Protein content of human gingival fibroblasts at the start of an HSV-1 infection time course [1-432 of 5184]

Gingival fibroblasts are the connective-tissue cells of the gums. They produce collagen and other extracellular matrix, and herpes simplex virus type 1 (HSV-1) can infect them in the oral mucosa. These human cells were grown in culture and collected at 0 h, the baseline of an infection time course, and their whole-cell proteins were measured by data-independent acquisition mass spectrometry.

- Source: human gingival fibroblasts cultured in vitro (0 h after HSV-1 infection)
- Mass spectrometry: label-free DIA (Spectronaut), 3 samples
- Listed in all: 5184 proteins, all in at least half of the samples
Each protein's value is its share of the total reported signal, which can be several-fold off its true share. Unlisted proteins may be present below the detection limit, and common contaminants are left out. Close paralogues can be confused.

gene_or_accession	protein	abundance (%)
VIM	Vimentin	1.2
ANXA5	Annexin A5	1.1
A0A4D5RAC9	Elongation factor 1-alpha	1.1
H4C1	Histone H4	1.1
hCG_2039566	Histone H2A	0.95
PKM	Pyruvate kinase PKM	0.92
ACTG1	Actin gamma 1	0.85
ANXA2	Annexin A2	0.78
TUBB2A	Tubulin beta-2A chain	0.64
HSPA8	Heat shock cognate 71 kDa protein	0.64
LDHA	L-lactate dehydrogenase A chain	0.63
CFL1	Cofilin-1	0.6
LMNA	Prelamin-A/C	0.56
ENO1	Alpha-enolase	0.55
B3KT06	Tubulin alpha chain	0.52
ACTB	Actin beta	0.5
LGALS1	Galectin-1	0.49
TPM1	Tropomyosin 1 (Alpha) isoform 4	0.49
TUBB	Tubulin beta chain	0.45
PFN1	Profilin-1	0.44
FLNA	Filamin-A	0.44
ANXA1	Annexin A1	0.43
UBA52	Ubiquitin-ribosomal protein eL40 fusion protein	0.43
S100A6	Protein S100-A6	0.41
ALDOA	Fructose-bisphosphate aldolase A	0.41
YWHAZ	14-3-3 protein zeta/delta	0.4
A0A384NL29	Superoxide dismutase	0.4
MYL6	Myosin light chain 6	0.38
ANXA6	Annexin A6	0.38
RNH1	Ribonuclease inhibitor	0.36
ACTBL2	Beta-actin-like protein 2	0.35
AHNAK	Neuroblast differentiation-associated protein AHNAK	0.34
DSTN	Destrin	0.34
TUBB4B	Tubulin beta-4B chain	0.34
B2RDW0	cDNA, FLJ96792, highly similar to Homo sapiens calmodulin 2 (phosphorylase kinase, delta) (CALM2), mRNA	0.33
H2BC17	Histone H2B type 1-O	0.33
EEF2	Elongation factor 2	0.33
S100A11	Protein S100-A11	0.32
HSP90AB1	Heat shock protein HSP 90-beta	0.31
PRDX1	Peroxiredoxin-1	0.3
TPM4	Tropomyosin alpha-4 chain	0.3
ACTN1	Actinin alpha 1	0.3
VAT1	Synaptic vesicle membrane protein VAT-1 homolog	0.3
LGALS3	Galectin-3	0.29
MIF	Macrophage migration inhibitory factor	0.28
B2R983	Glutathione S-transferase omega	0.28
EEF1G	Elongation factor 1-gamma	0.26
S100A4	Protein S100-A4	0.25
MDH2	Malate dehydrogenase, mitochondrial	0.25
A8K486	Peptidyl-prolyl cis-trans isomerase	0.25
CLIC1	Chloride intracellular channel protein 1	0.25
RDX	Radixin	0.24
GAPDH	Glyceraldehyde-3-phosphate dehydrogenase	0.24
ATP5F1A	ATP synthase F(1) complex subunit alpha, mitochondrial	0.24
HSPB1	Heat shock protein beta-1	0.24
PLEC	Plectin	0.24
RPS9	Small ribosomal subunit protein uS4	0.23
TPM3	Tropomyosin 3 isoform 1	0.23
ENO2	Gamma-enolase	0.22
RPS3	Small ribosomal subunit protein uS3	0.22
CTSB	Cathepsin B	0.21
INA	Alpha-internexin	0.21
HSPA5	Endoplasmic reticulum chaperone BiP	0.21
CAP1	Adenylyl cyclase-associated protein	0.21
TXN	Thioredoxin	0.21
RTN4	Reticulon-4	0.2
MVP	Major vault protein	0.2
NME1-NME2	Nucleoside diphosphate kinase	0.2
LAMP2	Lysosome-associated membrane glycoprotein 2	0.19
A8K088	RNA helicase	0.19
HSPE1	10 kDa heat shock protein, mitochondrial	0.19
MSN	Moesin	0.19
PTMA	Prothymosin alpha	0.19
B7Z992	Gelsolin	0.19
RAN	GTP-binding nuclear protein Ran	0.19
ACTG2	Actin, gamma-enteric smooth muscle	0.19
ANPEP	Aminopeptidase N	0.19
PPIB	Peptidyl-prolyl cis-trans isomerase	0.18
LDHB	L-lactate dehydrogenase B chain	0.18
RAB7A	Ras-related protein Rab-7a	0.18
RPL18	Large ribosomal subunit protein eL18	0.18
HSP90B1	Endoplasmin	0.18
TPI1	Triosephosphate isomerase	0.18
THBS1	Thrombospondin-1	0.18
B3KQT9	Protein disulfide-isomerase	0.18
ADH5	Alcohol dehydrogenase class-3	0.18
KCNH7	Voltage-gated inwardly rectifying potassium channel KCNH7	0.17
TAGLN2	Transgelin-2	0.17
PRDX6	Peroxiredoxin-6	0.17
PSAP	Prosaposin	0.17
RPS25	Small ribosomal subunit protein eS25	0.17
RPL7	Large ribosomal subunit protein uL30	0.16
RPS6	Small ribosomal subunit protein eS6	0.16
CLTC	Clathrin heavy chain	0.16
PCBP1	Poly(rC)-binding protein 1	0.16
EEF1D	Elongation factor 1-delta	0.16
ARPC4	Actin-related protein 2/3 complex subunit 4	0.16
PDIA6	Protein disulfide-isomerase A6	0.16
P4HB	Protein disulfide-isomerase	0.16
HEL-S-71p	Serotransferrin	0.16
COL1A1	Collagen alpha-1(I) chain	0.15
SLC25A6	ADP/ATP translocase 3	0.15
ARHGDIA	Rho GDP-dissociation inhibitor 1	0.15
RPL27A	Large ribosomal subunit protein uL15	0.15
MYL12A	Myosin light chain 12A	0.15
HNRNPA2B1	Heterogeneous nuclear ribonucleoproteins A2/B1	0.15
RPS12	Small ribosomal subunit protein eS12	0.14
RPL13	Large ribosomal subunit protein eL13	0.14
RHOA	Epididymis secretory sperm binding protein	0.14
H1-5	Histone H1.5	0.14
MDH1	Malate dehydrogenase, cytoplasmic	0.14
RPS8	Small ribosomal subunit protein eS8	0.14
A8K7N0	60S ribosomal protein L14	0.14
RPS14	Small ribosomal subunit protein uS11	0.14
CAV1	Caveolin-1	0.14
HEL-176	Epididymis luminal protein 176	0.14
RPS18	Small ribosomal subunit protein uS13	0.14
B2R9S4	Macrophage-capping protein	0.14
SQOR	Sulfide:quinone oxidoreductase, mitochondrial	0.14
PEBP1	Phosphatidylethanolamine-binding protein 1	0.13
TAGLN	Transgelin	0.13
B3KRY3	Lysosome-associated membrane glycoprotein 1	0.13
GSTP1	Glutathione S-transferase P	0.13
PGK1	Phosphoglycerate kinase 1	0.13
CKAP4	Cytoskeleton-associated protein 4	0.13
YWHAQ	14-3-3 protein theta	0.13
RPSA	40S ribosomal protein SA	0.13
RPL18A	Large ribosomal subunit protein eL20	0.13
YWHAE	14-3-3 protein epsilon	0.13
B7Z4V2	Stress-70 protein, mitochondrial	0.13
WDR1	WD repeat-containing protein 1	0.13
RAC1	small monomeric GTPase	0.13
PGAM1	Phosphoglycerate mutase 1	0.13
RPLP2	Large ribosomal subunit protein P2	0.13
SERPINH1	Serpin H1	0.13
EL52	Epididymis luminal secretory protein 52	0.13
A8K4Z4	60S acidic ribosomal protein P0	0.13
ATP5F1B	ATP synthase F(1) complex subunit beta, mitochondrial	0.13
FSCN1	Fascin	0.12
CS	Citrate synthase	0.12
ACTN4	Alpha-actinin-4	0.12
MME	Neprilysin	0.12
RPL22	Large ribosomal subunit protein eL22	0.12
CCT8	T-complex protein 1 subunit theta	0.12
B2R6K4	cDNA, FLJ92996, highly similar to Homo sapiens guanine nucleotide binding protein (G protein), beta polypeptide 1 (GNB1), mRNA	0.12
DPYSL2	Dihydropyrimidinase-related protein 2	0.12
RPS2	Small ribosomal subunit protein uS5	0.12
B2R984	cDNA, FLJ94268, highly similar to Homo sapiens histone 1, H1e (HIST1H1E), mRNA	0.12
VDAC1	Non-selective voltage-gated ion channel VDAC1	0.12
THY1	Thy-1 membrane glycoprotein	0.12
DDX5	Probable ATP-dependent RNA helicase DDX5	0.12
TKT	Transketolase	0.12
ARF4	ADP-ribosylation factor 4	0.11
TLN1	Talin-1	0.11
MYOF	Myoferlin	0.11
B2RBH2	5'-nucleotidase	0.11
A0A384N6B9	Epididymis secretory sperm binding protein	0.11
CD44	CD44 antigen	0.11
C10orf67	Chromosome 10 open reading frame 67	0.11
EHD1	EH domain-containing protein 1	0.11
RPL23A	Large ribosomal subunit protein uL23	0.11
ZYX	Zyxin	0.11
RACK1	Small ribosomal subunit protein RACK1	0.11
COX2	Cytochrome c oxidase subunit 2	0.11
S100A10	Protein S100-A10	0.11
LASP1	LIM and SH3 domain protein 1	0.11
CFAP20	Cilia- and flagella-associated protein 20	0.11
RPL6	Large ribosomal subunit protein eL6	0.11
PLIN3	Perilipin-3	0.11
RPS3A	Small ribosomal subunit protein eS1	0.11
UGDH	UDP-glucose 6-dehydrogenase	0.11
RPS13	Small ribosomal subunit protein uS15	0.11
CNN2	Calponin	0.11
SAR1A	Small COPII coat GTPase SAR1A	0.11
B3KX11	T-complex protein 1 subunit gamma	0.11
RPL8	Large ribosomal subunit protein uL2	0.11
Q08ES8	60S ribosomal protein L11	0.11
B3KX72	Heterogeneous nuclear ribonucleoprotein U	0.11
CALD1	Caldesmon 1	0.1
AHNAK2	Protein AHNAK2	0.1
VCP	Transitional endoplasmic reticulum ATPase	0.1
RPN1	Dolichyl-diphosphooligosaccharide--protein glycosyltransferase subunit 1	0.1
COL6A2	Collagen alpha-2(VI) chain	0.1
YWHAB	14-3-3 protein beta/alpha	0.1
RAB5C	Ras-related protein Rab-5C	0.1
SLC25A3	Phosphate carrier protein, mitochondrial	0.1
COL6A3	Collagen alpha-3(VI) chain	0.1
RPS11	Small ribosomal subunit protein uS17	0.1
TUBB4A	Tubulin beta-4A chain	0.099
H3C1	Histone H3.1	0.099
PSMA7	Proteasome subunit alpha type-7	0.097
RPS5	Small ribosomal subunit protein uS7	0.097
PHB1	Prohibitin 1	0.096
UQCRC1	Cytochrome b-c1 complex subunit 1, mitochondrial	0.096
CAPNS1	Calpain small subunit 1	0.096
ARF1	ADP-ribosylation factor	0.095
RPL26	Large ribosomal subunit protein uL24	0.095
TCP1	T-complex protein 1 subunit alpha	0.095
ACAT1	Acetyl-CoA acetyltransferase, mitochondrial	0.095
VDAC2	Voltage-dependent anion-selective channel protein 2	0.094
COL6A1	Collagen alpha-1(VI) chain	0.094
RPL7A	Large ribosomal subunit protein eL8	0.093
AGL	Glycogen debranching enzyme	0.092
C3	Complement C3	0.092
TALDO1	Transaldolase	0.091
RPL13A	Large ribosomal subunit protein uL13	0.09
DKFZp666I134	Protein disulfide-isomerase	0.09
RPS20	Small ribosomal subunit protein uS10	0.089
EIF4A2	Eukaryotic initiation factor 4A-II	0.089
RPL23	Large ribosomal subunit protein uL14	0.089
FASN	Fatty acid synthase	0.089
PRDX5	Peroxiredoxin-5, mitochondrial	0.089
ACTR3	Actin-related protein 3	0.089
RPL4	Large ribosomal subunit protein uL4	0.088
B2R4C1	60S ribosomal protein L31	0.086
UBE2N	Ubiquitin-conjugating enzyme E2 N	0.086
NCL	Nucleolin	0.086
COPA	Coatomer subunit alpha	0.086
HSPD1	60 kDa heat shock protein, mitochondrial	0.085
CAVIN1	Caveolae-associated protein 1	0.085
IQGAP1	Ras GTPase-activating-like protein IQGAP1	0.085
RAB11B	Ras-related protein Rab-11B	0.085
RPS16	Small ribosomal subunit protein uS9	0.085
SDCBP	Syntenin-1	0.083
RPL10	Large ribosomal subunit protein uL16	0.083
CAPZA2	F-actin-capping protein subunit alpha-2	0.083
RPS4X	Small ribosomal subunit protein eS4, X isoform	0.083
A8K7J7	Hexokinase	0.083
RPL19	Ribosomal protein L19	0.083
B4DLV7	Rab GDP dissociation inhibitor	0.082
RAP1B	Ras-related protein Rap-1b	0.082
HSPA1B	Heat shock protein family A (Hsp70) member 1B	0.082
PHB2	Prohibitin-2	0.081
UBA1	Ubiquitin-like modifier-activating enzyme 1	0.081
RPL5	Large ribosomal subunit protein uL18	0.081
CAVIN3	Caveolae-associated protein 3	0.081
HNRNPH1	Heterogeneous nuclear ribonucleoprotein H1	0.081
CTSK	Cathepsin K	0.081
TUBB6	Tubulin beta-6 chain	0.081
NNMT	Nicotinamide N-methyltransferase	0.08
B4DMF5	Glutamate dehydrogenase	0.08
SND1	Staphylococcal nuclease domain-containing protein 1	0.08
HNRNPM	Heterogeneous nuclear ribonucleoprotein M	0.079
A8K690	Stress-induced-phosphoprotein 1	0.079
SEC22B	Vesicle-trafficking protein SEC22b	0.079
BASP1	Brain acid soluble protein 1	0.078
CCT2	T-complex protein 1 subunit beta	0.078
B3KTJ9	cDNA FLJ38393 fis, clone FEBRA2007212	0.078
EHD2	EH domain-containing protein 2	0.078
B2R9T9	cDNA, FLJ94551	0.078
ARPC2	Actin-related protein 2/3 complex subunit 2	0.077
RPS7	Small ribosomal subunit protein eS7	0.077
TP53BP1	TP53-binding protein 1	0.076
GNAI2	Guanine nucleotide-binding protein G(i) subunit alpha-2	0.076
RPS27L	40S ribosomal protein S27	0.076
AP2A1	AP-2 complex subunit alpha-1	0.075
ANXA11	Annexin A11	0.075
ST13	Hsc70-interacting protein	0.075
RPL3	Large ribosomal subunit protein uL3	0.075
CFL2	Cofilin-2	0.075
CD63	CD63 antigen	0.074
CALU	Calumenin	0.074
TMED10	Transmembrane emp24 domain-containing protein 10	0.074
RPS26	Small ribosomal subunit protein eS26	0.074
A0A384MDY8	Src substrate cortactin	0.073
LRRC59	Leucine-rich repeat-containing protein 59	0.073
Q59EA2	Coronin	0.073
RPL12	Large ribosomal subunit protein uL11	0.073
CTSD	Cathepsin D	0.073
UBE2V1	Ubiquitin-conjugating enzyme E2 variant 1	0.073
EEF1B2	Elongation factor 1-beta	0.073
PDLIM1	PDZ and LIM domain protein 1	0.073
HTRA1	Serine protease HTRA1	0.072
PRDX3	Thioredoxin-dependent peroxide reductase, mitochondrial	0.072
RPL27	60S ribosomal protein L27	0.071
STAT1	Signal transducer and activator of transcription	0.071
CALR	Calreticulin	0.07
SLC25A5	ADP/ATP translocase 2	0.07
Q53HV2	T-complex protein 1 subunit eta	0.069
HNRPA1	Heterogeneous nuclear ribonucleoprotein A1	0.069
B2R7T8	F-actin-capping protein subunit beta	0.069
DDX3X	RNA helicase	0.069
ACLY	ATP-citrate synthase	0.068
RPS15A	Small ribosomal subunit protein uS8	0.068
PTGES3	Prostaglandin E synthase 3	0.067
HNRNPR	Heterogeneous nuclear ribonucleoprotein R	0.067
MAP4	Microtubule-associated protein	0.067
B2R9K8	cDNA, FLJ94440, highly similar to Homo sapiens chaperonin containing TCP1, subunit 6A (zeta 1)(CCT6A), mRNA	0.067
ATP1A1	Sodium/potassium-transporting ATPase subunit alpha-1	0.066
SRI	Sorcin	0.066
DYNC1H1	Cytoplasmic dynein 1 heavy chain 1	0.066
PSMD11	26S proteasome non-ATPase regulatory subunit 11	0.065
SQSTM1	Sequestosome-1	0.065
PGD	6-phosphogluconate dehydrogenase, decarboxylating	0.065
B4DE36	Glucose-6-phosphate isomerase	0.065
HEL-S-90n	Nicotinate-nucleotide pyrophosphorylase [carboxylating]	0.064
COPG1	Coatomer subunit gamma-1	0.064
A8K8D9	Glucose-6-phosphate 1-dehydrogenase	0.064
MTHFD1	C-1-tetrahydrofolate synthase, cytoplasmic	0.064
YWHAG	14-3-3 protein gamma	0.064
ARPC5	Actin-related protein 2/3 complex subunit 5	0.064
B2R950	cDNA, FLJ94213, highly similar to Homo sapiens pregnancy-zone protein (PZP), mRNA	0.063
CAPN1	Calpain-1 catalytic subunit	0.063
SRSF2	Serine/arginine-rich splicing factor 2	0.063
SLK	STE20-like serine/threonine-protein kinase	0.063
ERP29	Endoplasmic reticulum resident protein 29	0.063
SERPINB6	Serpin B6	0.063
RPS28	Small ribosomal subunit protein eS28	0.062
HADHB	Trifunctional enzyme subunit beta, mitochondrial	0.062
AKR1B1	Aldo-keto reductase family 1 member B1	0.062
DDX39B	Spliceosome RNA helicase DDX39B	0.061
CCT4	T-complex protein 1 subunit delta	0.061
RAB1B	Ras-related protein Rab-1B	0.061
NACA	Nascent polypeptide associated complex subunit alpha	0.061
B4DJ30	Neutral alpha-glucosidase AB	0.061
RPL17	60S ribosomal protein L17	0.061
RAB2A	Ras-related protein Rab-2A	0.06
HADHA	Enoyl-CoA hydratase	0.06
UCHL1	Ubiquitin carboxyl-terminal hydrolase isozyme L1	0.06
Q59EF6	Calpain-2 catalytic subunit	0.06
RPL36AL	Ribosomal protein eL42-like	0.06
COX5B	Cytochrome c oxidase subunit 5B, mitochondrial	0.06
STMN1	Stathmin	0.059
RPL28	Large ribosomal subunit protein eL28	0.059
UGP2	UTP--glucose-1-phosphate uridylyltransferase	0.059
PRDX4	Peroxiredoxin-4	0.059
RPL30	Large ribosomal subunit protein eL30	0.059
PDCD6IP	Programmed cell death 6-interacting protein	0.059
DNAJC7	DnaJ homolog subfamily C member 7	0.058
IKBIP	Inhibitor of nuclear factor kappa-B kinase-interacting protein	0.058
ARHGAP1	Rho GTPase-activating protein 1	0.057
MAPK1	Mitogen-activated protein kinase 1	0.057
PGRMC1	Membrane-associated progesterone receptor component 1	0.057
ANXA4	Annexin A4	0.057
CRYZ	Quinone oxidoreductase	0.056
PLS3	Plastin-3	0.056
S100A13	Protein S100-A13	0.056
RPL35	Large ribosomal subunit protein uL29	0.055
HLA-A	HLA class I histocompatibility antigen, A alpha chain	0.055
MMP14	Matrix metalloproteinase-14	0.055
YBX1	Y-box-binding protein 1	0.055
MMP1	Interstitial collagenase	0.055
CD59	CD59 glycoprotein	0.055
B3KXC3	Ferritin	0.055
RANBP1	Ran-specific GTPase-activating protein	0.054
B2R5M8	Isocitrate dehydrogenase	0.054
B3KQB4	PRA1 family protein	0.054
RPL24	Large ribosomal subunit protein eL24	0.054
PGLS	6-phosphogluconolactonase	0.054
PFKP	ATP-dependent 6-phosphofructokinase	0.054
B7Z553	cDNA FLJ51266, highly similar to Vitronectin	0.054
PSMA4	Proteasome subunit alpha type-4	0.053
B4DUV1	Fibulin-1	0.053
PSMA6	Proteasome subunit alpha type	0.053
Q13850	Translocator protein	0.053
APRT	Adenine phosphoribosyltransferase	0.053
ACTR2	Actin-related protein 2	0.053
RPL32	Ribosomal protein L32	0.053
DAD1	Dolichyl-diphosphooligosaccharide--protein glycosyltransferase subunit DAD1	0.053
XRCC6	X-ray repair cross-complementing protein 6	0.053
RRBP1	Ribosome-binding protein 1	0.052
RPS21	Small ribosomal subunit protein eS21	0.052
SNX9	Sorting nexin	0.052
SLC3A2	Amino acid transporter heavy chain SLC3A2	0.051
RPS23	Small ribosomal subunit protein uS12	0.051
PSMA5	Proteasome subunit alpha type-5	0.051
SOD1	Superoxide dismutase [Cu-Zn]	0.051
SSBP1	Single-stranded DNA-binding protein, mitochondrial	0.051
AKR1B10	Aldo-keto reductase family 1 member B10	0.051
ATP2A2	Sarcoplasmic/endoplasmic reticulum calcium ATPase 2	0.051
ATP6V1G1	V-type proton ATPase subunit G 1	0.051
CLTA	Clathrin light chain A	0.051
SRM	Spermidine synthase	0.05
B2R8A2	cDNA, FLJ93804, highly similar to Homo sapiens gp25L2 protein (HSGP25L2G), mRNA	0.05
PEA15	Astrocytic phosphoprotein PEA-15	0.05
HDLBP	Vigilin	0.05
STOM	Stomatin	0.05
GARS1	Glycine--tRNA ligase	0.05
MAP1LC3A	Microtubule-associated protein 1 light chain 3 alpha	0.05
AP2B1	AP complex subunit beta	0.05
A8K525	Non-POU domain-containing octamer-binding protein	0.05
SMC4	Structural maintenance of chromosomes protein 4	0.05
B2RBR9	Importin subunit beta-1	0.049
ITGB1	Integrin beta	0.049
ESYT1	Extended synaptotagmin-1	0.049
SEC31A	Protein transport protein Sec31A	0.049
COPB2	Coatomer subunit beta'	0.049
RPN2	Dolichyl-diphosphooligosaccharide--protein glycosyltransferase subunit 2	0.049
GBE1	1,4-alpha-glucan-branching enzyme	0.049
ALDH9A1	4-trimethylaminobutyraldehyde dehydrogenase	0.049
SET	SET nuclear proto-oncogene	0.049
TLN2	Talin-2	0.049
CAPZA1	F-actin-capping protein subunit alpha-1	0.049
NIBAN2	Protein Niban 2	0.048
ATP5PO	ATP synthase peripheral stalk subunit OSCP, mitochondrial	0.048
SUN1	SUN domain-containing protein 1	0.048
DLST	Dihydrolipoyllysine-residue succinyltransferase component of 2-oxoglutarate dehydrogenase complex, mitochondrial	0.048
MYO1C	Unconventional myosin-Ic	0.047
GNPDA1	Glucosamine-6-phosphate deaminase 1	0.047
A0A384NQ35	Proteasome activator complex subunit 1	0.047
SEPTIN7	Septin-7	0.047
B4DHY4	Annexin	0.047
AKR1C1	Aldo-keto reductase family 1 member C1	0.047
A9CB80	Receptor protein-tyrosine kinase	0.047
TBCE	Tubulin-specific chaperone E	0.046
COL1A2	Collagen, type I, alpha 2, isoform CRA_c	0.046
AHCY	Adenosylhomocysteinase	0.046
CNN3	Calponin-3	0.046
ARCN1	Coatomer subunit delta	0.046
CANX	Calnexin	0.046
TPD52L2	Tumor protein D54	0.046
DNAJB1	DnaJ homolog subfamily B member 1	0.046
LAP3	Cytosol aminopeptidase	0.046
GET3	ATPase GET3	0.046
A0A140VK07	Testicular secretory protein Li 7	0.046
FHL2	Four and a half LIM domains protein 2	0.046
SCARB2	Scavenger receptor class B member 2	0.045
CCT5	T-complex protein 1 subunit epsilon	0.045
PSMA3	Proteasome subunit alpha type-3	0.045
ALCAM	CD166 antigen	0.045
NQO1	NAD(P)H dehydrogenase [quinone] 1	0.045
B2M	Beta-2-microglobulin	0.044
RCN3	Reticulocalbin-3	0.044
PAICS	Bifunctional phosphoribosylaminoimidazole carboxylase/phosphoribosylaminoimidazole succinocarboxamide synthetase	0.044
ILF2	Interleukin enhancer-binding factor 2	0.044
A0A384MR19	Vacuolar protein sorting-associated protein 29	0.044
IPO9	Importin-9	0.044
Q53G92	Tubulin beta chain	0.044
B4DRU9	ATP-binding cassette sub-family F member 3	0.044
H3-7	Histone H3-7	0.044
A8K8U1	cDNA FLJ77762, highly similar to Homo sapiens cullin-associated and neddylation-dissociated 1 (CAND1), mRNA	0.044
CSTB	Cystatin-B	0.044

The most abundant proteins are the cytoskeleton (vimentin, actins, tubulins, tropomyosins, filamin A, cofilin, profilin) and glycolytic enzymes (pyruvate kinase, lactate dehydrogenase A, enolase, aldolase A). This is typical of cultured mesenchymal cells. Vimentin at the top, together with the annexins, galectin-1 and S100A4 and S100A6, fits a fibroblast identity.